# CHLRE_06g278185v5 (UDP-glucose 6-dehydrogenase) in Chlamydomonas reinhardtii

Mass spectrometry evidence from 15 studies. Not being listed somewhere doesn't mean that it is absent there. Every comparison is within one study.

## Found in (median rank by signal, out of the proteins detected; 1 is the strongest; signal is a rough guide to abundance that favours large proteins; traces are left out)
cultured cells [no. 240 of 2600 (11 studies, middle half 200 to 390)]

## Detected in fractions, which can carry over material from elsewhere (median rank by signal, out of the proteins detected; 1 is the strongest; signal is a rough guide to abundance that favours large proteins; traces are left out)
cilia [no. 10 of 1100 (1 study)]
cultured cells, lipid droplets [no. 82 of 390 (1 study)]
cultured cells, thylakoids [no. 250 of 2200 (1 study)]
cultured cells, membranes [no. 320 of 1800 (1 study)]